Crnkl1 (Crooked neck-like protein 1) in Rattus norvegicus [P63155]

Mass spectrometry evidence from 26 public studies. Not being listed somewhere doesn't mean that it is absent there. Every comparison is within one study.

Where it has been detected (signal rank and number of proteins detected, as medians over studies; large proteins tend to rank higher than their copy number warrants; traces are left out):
- cultured neuronal cells [no. 290 of 6300 (1 study)]
- R28 cells [no. 560 of 4200 (1 study)]
- PC12 cells [no. 510 of 1900 (1 study)]
- INS-1 832/13 cells [no. 710 of 3200 (1 study)]
- prostate [no. 840 of 3900 (1 study)]
- heart primordium [no. 1300 of 7200 (1 study)]
- astrocytes [no. 1300 of 3700 (1 study)]
- primitive heart tube [no. 1800 of 7100 (1 study)]
- INS-1 cells [no. 1700 of 5000 (1 study)]
- neocortex [no. 1500 of 3300 (1 study)]
- cortical neurons [no. 2000 of 4700 (1 study)]
- neurointermediate lobe of pituitary [no. 2800 of 7800 (1 study)]
- INS-1E cells [no. 3200 of 10000 (1 study)]
- thymus [no. 2200 of 3800 (1 study)]
- frontal cortex [no. 3200 of 6700 (1 study)]
- RCS cells [no. 2300 of 3400 (1 study)]
- testis [no. 3100 of 5600 (1 study)]
- lung [no. 4000 of 7600 (2 studies, 3300 to 4600)]
- NR8383 cells [no. 3800 of 6000 (1 study)]
- right atrium [no. 4000 of 5700 (1 study)]
- heart [no. 4300 of 6700 (1 study)]
- glomerulus [no. 4100 of 6200 (1 study)]
- bone marrow mesenchymal stromal cells [no. 4500 of 7300 (1 study)]
- kidney [no. 4800 of 7300 (3 studies, 3500 to 4900)]

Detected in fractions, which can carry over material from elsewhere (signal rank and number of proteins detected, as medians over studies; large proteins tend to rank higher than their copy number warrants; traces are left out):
- spermatids, manchette [no. 24 of 1700 (1 study)]
- INS-1E cells, nucleus [no. 990 of 9300 (1 study)]
- INS-1E cells, membranes [no. 2300 of 9300 (1 study)]

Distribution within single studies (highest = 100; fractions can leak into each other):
- fractions of INS-1E cells: nucleus 100, membranes 20, whole 14, cytoplasm 2

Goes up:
- doxorubicin vs saline [hearts of young Sprague-Dawley rats, males and females pooled]: 1.9x (n=6)
- ATG5 knockout vs wild type [rat PC12 cells (total cell lysate)]: 1.7x (n=3)

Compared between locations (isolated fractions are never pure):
- cytoplasm vs total lysate [Rattus norvegicus INS-1E cells]: 7.7x lower (n=3)
- nucleus vs total lysate [Rattus norvegicus INS-1E cells]: 6.9x higher (n=3)